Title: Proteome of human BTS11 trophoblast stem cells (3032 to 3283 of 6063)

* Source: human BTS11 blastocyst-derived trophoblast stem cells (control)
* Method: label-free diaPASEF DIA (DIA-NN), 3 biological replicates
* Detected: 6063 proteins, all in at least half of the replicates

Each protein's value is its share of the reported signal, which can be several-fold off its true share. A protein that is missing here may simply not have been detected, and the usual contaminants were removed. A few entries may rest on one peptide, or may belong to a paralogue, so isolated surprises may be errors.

PCCA (Propionyl-CoA carboxylase alpha chain, mitochondrial): 43 ppm; OSBPL11 (Oxysterol-binding protein-related protein 11): 43 ppm; ARMCX3 (Armadillo repeat-containing X-linked protein 3): 43 ppm; PIK3R2/PIK3R1/PIK3R3 (Phosphatidylinositol 3-kinase regulatory subunit beta): 43 ppm; IL18 (Interleukin-18): 43 ppm; ARPIN (Arpin): 43 ppm; PNPLA6 (Patatin-like phospholipase domain-containing protein 6): 43 ppm; SLC12A4 (Solute carrier family 12 member 4): 43 ppm; ZC3HC1 (Zinc finger C3HC-type protein 1): 43 ppm; YIPF6 (Protein YIPF6): 43 ppm; POLR2I (DNA-directed RNA polymerase II subunit RPB9): 43 ppm; INTS11 (Integrator complex subunit 11): 43 ppm; PPP1R21 (Protein phosphatase 1 regulatory subunit 21): 43 ppm; STK4/STK3 (Serine/threonine-protein kinase 4): 43 ppm; PIN1 (Peptidyl-prolyl cis-trans isomerase NIMA-interacting 1): 43 ppm; PRKCD (Protein kinase C delta type): 43 ppm; CPSF1 (Cleavage and polyadenylation specificity factor subunit 1): 42 ppm; MAN2B1 (Lysosomal alpha-mannosidase): 42 ppm; TMEM201 (Transmembrane protein 201): 42 ppm; RPP30 (Ribonuclease P protein subunit p30): 42 ppm; TOM1 (Target of Myb1 membrane trafficking protein): 42 ppm; TFB1M (Dimethyladenosine transferase 1, mitochondrial): 42 ppm.
ANP32E (Acidic leucine-rich nuclear phosphoprotein 32 family member E): 42 ppm; COG4 (Conserved oligomeric Golgi complex subunit 4): 42 ppm; ACTL6B/ACTL6A (Actin-like protein 6B): 42 ppm; SULT1A3/SULT1A4/SULT1A1/… (Sulfotransferase 1A3): 42 ppm; BMS1 (Ribosome biogenesis protein BMS1 homolog): 42 ppm; DNAJC13 (DnaJ homolog subfamily C member 13): 42 ppm; SLC33A1 (Acetyl-coenzyme A transporter 1): 42 ppm; CD276 (CD276 antigen): 42 ppm; BUD31 (Protein BUD31 homolog): 42 ppm; ASPSCR1 (Tether containing UBX domain for GLUT4): 42 ppm; EARS2 (Nondiscriminating glutamyl-tRNA synthetase EARS2, mitochondrial): 42 ppm; PRAMEF22/PRAMEF19/PRAMEF18 (PRAME family member 22): 42 ppm; RRP15 (RRP15-like protein): 42 ppm; UBR5 (E3 ubiquitin-protein ligase UBR5): 42 ppm; TAOK1/TAOK3 (Serine/threonine-protein kinase TAO1): 42 ppm; LTN1 (E3 ubiquitin-protein ligase listerin): 42 ppm; ATP13A1 (Endoplasmic reticulum transmembrane helix translocase): 42 ppm; WDR36 (WD repeat-containing protein 36): 42 ppm; NOC4L (Nucleolar complex protein 4 homolog): 42 ppm; ITCH (E3 ubiquitin-protein ligase Itchy homolog): 42 ppm; SLC7A1 (High affinity cationic amino acid transporter 1): 42 ppm; CYP1A1 (Cytochrome P450 1A1): 42 ppm.
PCID2 (PCI domain-containing protein 2): 42 ppm; CCND1 (G1/S-specific cyclin-D1): 42 ppm; LANCL1 (Glutathione S-transferase LANCL1): 42 ppm; ZC3HAV1L (Zinc finger CCCH-type antiviral protein 1-like): 42 ppm; TSSC4 (U5 small nuclear ribonucleoprotein TSSC4): 42 ppm; STK38 (Serine/threonine-protein kinase 38): 42 ppm; RELA (Transcription factor p65): 42 ppm; NEMF (Ribosome quality control complex subunit NEMF): 42 ppm; ACAP2 (Arf-GAP with coiled-coil, ANK repeat and PH domain-containing protein 2): 42 ppm; IPO11 (Importin-11): 42 ppm; TSR2 (Pre-rRNA-processing protein TSR2 homolog): 42 ppm; AP1G2 (AP-1 complex subunit gamma-like 2): 41 ppm; RASSF2 (Ras association domain-containing protein 2): 41 ppm; RDH14 (Retinol dehydrogenase 14): 41 ppm; NXT2/NXT1 (NTF2-related export protein 2): 41 ppm; ARL6IP4 (ADP-ribosylation factor-like protein 6-interacting protein 4): 41 ppm; MYPN/PALLD (Myopalladin): 41 ppm; MRPS11 (Small ribosomal subunit protein uS11m): 41 ppm; CAMK2D (Calcium/calmodulin-dependent protein kinase type II subunit delta): 41 ppm; PLXNB2 (Plexin-B2): 41 ppm; EHD2 (EH domain-containing protein 2): 41 ppm; RAD21 (Double-strand-break repair protein rad21 homolog): 41 ppm.
RBM6/RBM10 (RNA-binding protein 6): 41 ppm; PATL1 (Protein PAT1 homolog 1): 41 ppm; NAXE (NAD(P)H-hydrate epimerase): 41 ppm; VPS16 (Vacuolar protein sorting-associated protein 16 homolog): 41 ppm; FAHD1 (Oxaloacetate tautomerase FAHD1, mitochondrial): 41 ppm; NRM (Nurim): 41 ppm; NUMA1 (Nuclear mitotic apparatus protein 1): 41 ppm; CAMK2G (Calcium/calmodulin-dependent protein kinase type II subunit gamma): 41 ppm; PRKAB1 (5'-AMP-activated protein kinase subunit beta-1): 41 ppm; MPP1 (55 kDa erythrocyte membrane protein): 41 ppm; HSD11B2 (11-beta-hydroxysteroid dehydrogenase type 2): 41 ppm, seen in 2 of 3; APOE (Apolipoprotein E): 41 ppm; XAB2 (Pre-mRNA-splicing factor SYF1): 41 ppm; ERAL1 (GTPase Era, mitochondrial): 41 ppm; DDX3Y (ATP-dependent RNA helicase DDX3Y): 41 ppm; TTC4 (Tetratricopeptide repeat protein 4): 41 ppm; HID1 (Protein HID1): 41 ppm; THOC7 (THO complex subunit 7): 41 ppm; ACOX3 (Peroxisomal acyl-coenzyme A oxidase 3): 41 ppm; PTCD1 (Pentatricopeptide repeat-containing protein 1, mitochondrial): 41 ppm; RBM34 (RNA-binding protein 34): 41 ppm; PHOSPHO1 (Phosphoethanolamine/phosphocholine phosphatase): 41 ppm.
MAD1L1 (Mitotic spindle assembly checkpoint protein MAD1): 41 ppm; THOC5 (THO complex subunit 5): 41 ppm; KRTCAP2 (Dolichyl-diphosphooligosaccharide--protein glycosyltransferase subunit KCP2): 41 ppm; TMX3 (Protein disulfide-isomerase TMX3): 41 ppm; DHX36 (ATP-dependent DNA/RNA helicase DHX36): 41 ppm; MRPS30 (Large ribosomal subunit protein mL65): 41 ppm; PPP2R5A/PPP2R5E (Serine/threonine-protein phosphatase 2A 56 kDa regulatory subunit alpha isoform): 41 ppm; PCBD1 (Pterin-4-alpha-carbinolamine dehydratase): 41 ppm; OSBPL9 (Oxysterol-binding protein-related protein 9): 41 ppm; TSPY1/TSPY9/TSPY2/… (Testis-specific Y-encoded protein 1): 41 ppm; MRPS14 (Small ribosomal subunit protein uS14m): 41 ppm; VGLL1 (Transcription cofactor vestigial-like protein 1): 41 ppm; SENP3 (Sentrin-specific protease 3): 41 ppm; MTA3 (Metastasis-associated protein MTA3): 41 ppm; EDC3 (Enhancer of mRNA-decapping protein 3): 41 ppm; SHPK (Sedoheptulokinase): 41 ppm; PNPLA7/PNPLA6 (Patatin-like phospholipase domain-containing protein 7): 41 ppm; MAK16 (Protein MAK16 homolog): 41 ppm; ETFA (Electron transfer flavoprotein subunit alpha, mitochondrial): 41 ppm; HMGN2/HMGN3 (Non-histone chromosomal protein HMG-17): 40 ppm; EMC4 (ER membrane protein complex subunit 4): 40 ppm; PTPRM (Receptor-type tyrosine-protein phosphatase mu): 40 ppm.
LUC7L3 (Luc7-like protein 3): 40 ppm; DHX38 (Pre-mRNA-splicing factor ATP-dependent RNA helicase PRP16): 40 ppm; THG1L (Probable tRNA(His) guanylyltransferase): 40 ppm; RSRC2 (Arginine/serine-rich coiled-coil protein 2): 40 ppm; PRMT3 (Protein arginine N-methyltransferase 3): 40 ppm; UBE2L6 (Ubiquitin/ISG15-conjugating enzyme E2 L6): 40 ppm; FLOT1 (Flotillin-1): 40 ppm; HIC2 (Hypermethylated in cancer 2 protein): 40 ppm; MDN1 (Midasin): 40 ppm; TUBGCP2 (Gamma-tubulin complex component 2): 40 ppm; GPC1 (Glypican-1): 40 ppm; SKIC2 (Superkiller complex protein 2): 40 ppm; TMTC3 (Protein O-mannosyl-transferase TMTC3): 40 ppm; MRPL16 (Large ribosomal subunit protein uL16m): 40 ppm; WBP2 (WW domain-binding protein 2): 40 ppm; SH3BGRL2 (SH3 domain-binding glutamic acid-rich-like protein 2): 40 ppm; DUSP12 (Dual specificity protein phosphatase 12): 40 ppm; P2RX4 (P2X purinoceptor 4): 40 ppm; DCAF13 (DDB1- and CUL4-associated factor 13): 40 ppm; MTARC1 (Mitochondrial amidoxime-reducing component 1): 40 ppm; ATP5PF (ATP synthase peripheral stalk subunit F6, mitochondrial): 40 ppm; DCP1A (mRNA-decapping enzyme 1A): 40 ppm.
CHTOP (Chromatin target of PRMT1 protein): 40 ppm; TXLNG (Gamma-taxilin): 40 ppm; PFKFB1/PFKFB4 (6-phosphofructo-2-kinase/fructose-2,6-bisphosphatase 1): 40 ppm; KIAA2013 (Uncharacterized protein KIAA2013): 40 ppm; RNF114 (E3 ubiquitin-protein ligase RNF114): 40 ppm; PIK3CB (Phosphatidylinositol 4,5-bisphosphate 3-kinase catalytic subunit beta isoform): 40 ppm; SKIC3 (Superkiller complex protein 3): 40 ppm; POLR2F (DNA-directed RNA polymerases I, II, and III subunit RPABC2): 40 ppm; ABCB7 (Iron-sulfur clusters transporter ABCB7, mitochondrial): 40 ppm; ARHGEF2 (Rho guanine nucleotide exchange factor 2): 40 ppm; ME2 (NAD-dependent malic enzyme, mitochondrial): 40 ppm; NOSIP (Nitric oxide synthase-interacting protein): 40 ppm; SLTM (SAFB-like transcription modulator): 40 ppm; SLC67A1 (Solute carrier family 67 member A1): 40 ppm; GTF3C4 (General transcription factor 3C polypeptide 4): 40 ppm; UBIAD1 (UbiA prenyltransferase domain-containing protein 1): 40 ppm; APOOL (MICOS complex subunit MIC27): 40 ppm; TFB2M (Dimethyladenosine transferase 2, mitochondrial): 40 ppm; BPGM (Bisphosphoglycerate mutase): 40 ppm; MICAL1 ([F-actin]-monooxygenase MICAL1): 40 ppm; SELENOS (Selenoprotein S): 40 ppm; VWA8 (von Willebrand factor A domain-containing protein 8): 39 ppm.
LLGL2 (LLGL scribble cell polarity complex component 2): 39 ppm; GNA12 (Guanine nucleotide-binding protein subunit alpha-12): 39 ppm; PRPSAP1 (Phosphoribosyl pyrophosphate synthase-associated protein 1): 39 ppm; MORF4L1 (Mortality factor 4-like protein 1): 39 ppm; RBM28 (RNA-binding protein 28): 39 ppm; UTP3 (Something about silencing protein 10): 39 ppm; ARFGEF2/ARFGEF1 (Brefeldin A-inhibited guanine nucleotide-exchange protein 2): 39 ppm; PDLIM2 (PDZ and LIM domain protein 2): 39 ppm; C11orf68 (UPF0696 protein C11orf68): 39 ppm; PRCP (Lysosomal Pro-X carboxypeptidase): 39 ppm; TRAPPC6B (Trafficking protein particle complex subunit 6B): 39 ppm; SHCBP1 (SHC SH2 domain-binding protein 1): 39 ppm; PIP4K2A (Phosphatidylinositol 5-phosphate 4-kinase type-2 alpha): 39 ppm; NENF (Neudesin): 39 ppm; POLR1G (DNA-directed RNA polymerase I subunit RPA34): 39 ppm; PERP (p53 apoptosis effector related to PMP-22): 39 ppm; TRPV2 (Transient receptor potential cation channel subfamily V member 2): 39 ppm; KLRG2 (Killer cell lectin-like receptor subfamily G member 2): 39 ppm; MAP3K4 (Mitogen-activated protein kinase kinase kinase 4): 39 ppm; COG7 (Conserved oligomeric Golgi complex subunit 7): 39 ppm; ZFYVE21 (Zinc finger FYVE domain-containing protein 21): 39 ppm; SPRYD7 (SPRY domain-containing protein 7): 39 ppm.
LAMTOR3 (Ragulator complex protein LAMTOR3): 39 ppm, seen in 2 of 3; NT5DC3 (5'-nucleotidase domain-containing protein 3): 39 ppm; ANKS1A (Ankyrin repeat and SAM domain-containing protein 1A): 39 ppm; MAL2 (Protein MAL2): 39 ppm; CHMP7 (Charged multivesicular body protein 7): 39 ppm; OTULIN (Ubiquitin thioesterase otulin): 39 ppm; SEC24B (Protein transport protein Sec24B): 39 ppm; WWP2/ITCH/WWP1 (NEDD4-like E3 ubiquitin-protein ligase WWP2): 39 ppm; CNOT3 (CCR4-NOT transcription complex subunit 3): 39 ppm; STX5 (Syntaxin-5): 39 ppm; RGS10 (Regulator of G-protein signaling 10): 39 ppm; CCDC9 (Coiled-coil domain-containing protein 9): 39 ppm; BAZ1B (Tyrosine-protein kinase BAZ1B): 39 ppm; PRKAA1 (5'-AMP-activated protein kinase catalytic subunit alpha-1): 39 ppm; TTC38 (Tetratricopeptide repeat protein 38): 39 ppm; CMTM3 (CKLF-like MARVEL transmembrane domain-containing protein 3): 39 ppm; DLGAP4 (Disks large-associated protein 4): 39 ppm; NIF3L1 (NIF3-like protein 1): 39 ppm; CLASP1 (CLIP-associating protein 1): 39 ppm; HSD17B7 (3-keto-steroid reductase/17-beta-hydroxysteroid dehydrogenase 7): 39 ppm; TBL2 (Transducin beta-like protein 2): 39 ppm; UBR1 (E3 ubiquitin-protein ligase UBR1): 39 ppm.
TBC1D10A (TBC1 domain family member 10A): 39 ppm; DSC2 (Desmocollin-2): 38 ppm; TARS2 (Threonine--tRNA ligase, mitochondrial): 38 ppm; MSH3 (DNA mismatch repair protein Msh3): 38 ppm; GDE1 (Glycerophosphodiester phosphodiesterase 1): 38 ppm; CDC23 (Cell division cycle protein 23 homolog): 38 ppm; SUMO2 (Small ubiquitin-related modifier 2): 38 ppm; POP1 (Ribonucleases P/MRP protein subunit POP1): 38 ppm; YIPF3 (Protein YIPF3): 38 ppm; FUNDC2 (FUN14 domain-containing protein 2): 38 ppm; HIKESHI (Protein Hikeshi): 38 ppm; ARMC9 (LisH domain-containing protein ARMC9): 38 ppm; DDX24 (ATP-dependent RNA helicase DDX24): 38 ppm; UTP4 (U3 small nucleolar RNA-associated protein 4 homolog): 38 ppm; ATG9A (Autophagy-related protein 9A): 38 ppm; RABL6 (Rab-like protein 6): 38 ppm; SUMF1 (Formylglycine-generating enzyme): 38 ppm; UNG (Uracil-DNA glycosylase): 38 ppm; CNOT9 (CCR4-NOT transcription complex subunit 9): 38 ppm; STRBP (Spermatid perinuclear RNA-binding protein): 38 ppm; RPL7L1 (Ribosomal protein uL30-like): 38 ppm; FAR1 (Fatty acyl-CoA reductase 1): 38 ppm.
WDR6 (tRNA (34-2'-O)-methyltransferase regulator WDR6): 38 ppm; SSU72 (RNA polymerase II subunit A C-terminal domain phosphatase SSU72): 38 ppm; POLR2C (DNA-directed RNA polymerase II subunit RPB3): 38 ppm; UTP14C/UTP14A (U3 small nucleolar RNA-associated protein 14 homolog C): 38 ppm; SLC29A1 (Equilibrative nucleoside transporter 1): 38 ppm; RPAP3 (RNA polymerase II-associated protein 3): 38 ppm; SAAL1 (Protein SAAL1): 38 ppm; ABR (Active breakpoint cluster region-related protein): 38 ppm; RNF20 (E3 ubiquitin-protein ligase BRE1A): 38 ppm; ARFGEF1 (Brefeldin A-inhibited guanine nucleotide-exchange protein 1): 38 ppm; HEXIM1/HEXIM2 (Protein HEXIM1): 38 ppm; SORBS3 (Vinexin): 38 ppm; SH3BP4 (SH3 domain-binding protein 4): 38 ppm; SMURF1 (E3 ubiquitin-protein ligase SMURF1): 38 ppm; L1RE1 (LINE-1 retrotransposable element ORF1 protein): 38 ppm; CCNYL1 (Cyclin-Y-like protein 1): 38 ppm; EGFR (Epidermal growth factor receptor): 38 ppm; DPAGT1 (UDP-N-acetylglucosamine--dolichyl-phosphate N-acetylglucosaminephosphotransferase): 38 ppm; HOOK3 (Protein Hook homolog 3): 38 ppm; ECE1 (Endothelin-converting enzyme 1): 38 ppm; PEX3 (Peroxisomal biogenesis factor 3): 38 ppm; MRPL48 (Large ribosomal subunit protein mL48): 38 ppm.
DVL1/DVL2/DVL3/… (Segment polarity protein dishevelled homolog DVL-1): 38 ppm; GEMIN6 (Gem-associated protein 6): 38 ppm; HINT2 (Adenosine 5'-monophosphoramidase HINT2): 38 ppm; ARG2 (Arginase-2, mitochondrial): 38 ppm; NUDT2 (Bis(5'-nucleosyl)-tetraphosphatase [asymmetrical]): 38 ppm; CCNY (Cyclin-Y): 38 ppm; CDC16 (Cell division cycle protein 16 homolog): 38 ppm; C17orf75 (Protein Njmu-R1): 38 ppm; NF1 (Neurofibromin): 38 ppm; NRBP1 (Nuclear receptor-binding protein): 38 ppm.